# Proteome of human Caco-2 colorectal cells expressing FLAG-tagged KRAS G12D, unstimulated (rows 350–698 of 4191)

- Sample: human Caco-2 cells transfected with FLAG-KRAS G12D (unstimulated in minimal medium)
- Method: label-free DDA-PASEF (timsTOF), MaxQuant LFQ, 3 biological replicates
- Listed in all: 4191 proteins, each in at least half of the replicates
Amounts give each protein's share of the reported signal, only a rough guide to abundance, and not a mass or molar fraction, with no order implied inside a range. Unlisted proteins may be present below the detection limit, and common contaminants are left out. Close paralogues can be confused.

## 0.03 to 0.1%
- ABCE1
- ABCF1
- ABRACL
- ACAA1
- ACO2
- ACTR3
- ADD1
- ADRM1
- ADSS2
- AHSA1
- AIMP2
- AK2
- AKAP9
- AKR1A1
- AKR7A2
- ALDH5A1
- ALYREF
- ANK3
- ANXA11
- ANXA4
- ANXA7
- AP1B1
- APEH
- APEX1
- API5
- ARF3/ARF1
- ARHGAP1
- ARPC1B
- ARPC2
- ARPC3
- ATL3
- ATP2A2
- ATP5F1A
- ATP6V1A
- ATP6V1B2
- BAG6
- BCAP31
- BCCIP
- BIN1
- BTF3
- BUB3
- BZW2
- C11orf98
- CACYBP
- CAP1
- CAPN1
- CAPRIN1
- CAPZA1
- CAPZA2
- CAPZB
- CAST
- CCAR2
- CDC37
- CHMP4B
- CLNS1A
- CNN3
- CNPY2
- COPA
- COPE
- COPS4
- CORO1B
- CPSF7
- CS
- CSNK2A1/CSNK2A3
- CSNK2B
- CTNNA1
- CTSB
- CYB5R3
- DDAH1
- DDB1
- DDX17
- DDX21
- DDX3X/DDX3Y
- DDX5
- DDX6
- DENR
- DHCR24
- DHX9
- DLD
- DNAJA1
- DNAJB1
- DSTN
- DYNC1H1
- EBP
- ECD
- EDC4
- EHD1
- EIF1AX/EIF1AY
- EIF3A
- EIF3B
- EIF3C/EIF3CL
- EIF3F
- EIF3G
- EIF3J
- EIF3L
- EIF4A2
- EIF4A3
- EIF4B
- EIF4G1
- EIF5B
- ELOC
- EML4
- EPHX1
- EPRS1
- ERO1A
- ETF1
- ETFB
- EWSR1
- FAM151A
- FARSA
- FARSB
- FDPS
- FEN1
- FMC1/LUC7L2
- FUS
- G3BP2
- G6PD
- GARS1
- GATA6
- GET4
- GGCT
- GLB1
- GLDC
- GLRX3
- GLS
- GMPS
- GOLGA4
- GOT1
- GOT2
- GSN
- GSPT1
- H1-2
- H2AC14/H2AC12/H2AJ/…
- HADHA
- HADHB
- HAT1
- HDHD5
- HDLBP
- HMGCS2
- HNRNPC
- HNRNPL
- HPRT1
- HSD17B4
- HSPA2
- IARS2
- IDI1
- IGF2BP3
- ILF2
- ILF3
- IPO4
- IPO5
- IPO7
- IPO9
- IQGAP1
- KIF5B
- KPNA2
- KRT20
- LAMP1
- LGALS3
- LTA4H
- MACF1
- MAP4
- MARCKS
- MARCKSL1
- MATR3
- MCCC2
- MCM2
- MCM6
- MCM7
- METAP2
- MIF
- MOGS
- MTHFD1
- MTPN
- NANS
- NAPA
- NAXE
- NPEPPS
- NPLOC4
- NSRP1
- NSUN2
- NUTF2
- OTUB1
- PACSIN2
- PAFAH1B1
- PAK2
- PARK7
- PCK2
- PCYOX1
- PDCD5
- PDCD6IP
- PEG10
- PFKL
- PICALM
- PLEC
- PLIN3
- PLS3
- PNP
- PON2
- PPM1G
- PPP1CA
- PRDX5
- PREP
- PRKCSH
- PRKDC
- PRPF19
- PSMA1
- PSMA2
- PSMA3
- PSMA5
- PSMA6
- PSMB7
- PSMC1
- PSMC2
- PSMC4
- PSMC5
- PSMD1
- PSMD13
- PSMD2
- PSMD4
- PSMD6
- PTPMT1
- PYGL
- QARS1
- RAB11B
- RAB1B
- RAB5C
- RAB6A
- RAB7A
- RAD23B
- RANBP2
- RANGAP1
- RBBP4
- RBBP7
- REEP5
- RHOC
- RIDA
- RPL12
- RPL18A
- RPL22
- RPL24
- RPL26
- RPL27A
- RPL35
- RPL36A
- RPLP1
- RPN2
- RPS10
- RPS12
- RPS21
- RPS23
- RPS28
- RPS6KA3
- RPS6KA4
- RRM1
- RTCB
- RTN3
- RUVBL1
- RUVBL2
- SAE1
- SARNP
- SBDS
- SEC13
- SEC23A
- SEPTIN11
- SEPTIN2
- SEPTIN9
- SERPINB1
- SF3B2
- SF3B3
- SH3GL1
- SLC1A5
- SLC3A2
- SLIRP
- SMAP
- SNRPB/SNRPN
- SNRPD3
- SNRPE
- SPTAN1
- SPTBN1
- SRP14
- SRPRB
- SRSF3
- ST13/ST13P4/ST13P5
- STAT1
- SUB1
- SUCLA2
- SUCLG2
- SYNCRIP
- TACC2
- TARDBP
- TARS1
- TBCA
- TECR
- TFAM
- TFRC
- TGM2
- TIGAR
- TLN1
- TMCO1
- TMED2
- TMPO
- TNPO1
- TOMM34
- TOP1
- TPM4
- TRMT112
- TSN
- TTN
- TUBB6
- TWF1
- TXNDC5
- U2AF2
- UBE2L3
- UBE2V2
- UCHL1
- UCHL3
- UGP2
- UNC45A
- USO1
- USP7
- VAPB
- VARS1
- VAV2
- VCL
- VPS26A
- WDR1
- XPNPEP1
- XPO1
- YARS1
- YWHAH

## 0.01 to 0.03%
- ARHGEF5
- ATXN10
- CMPK1
- CTSA
- DCAF5
- EIF4G2
- FAU
- MCM5
- ME1
- NAMPT
- RBM4
- RDX
- SEPTIN7
- SF3B1
- SMS
- SNRPA
- SUGT1
- USP14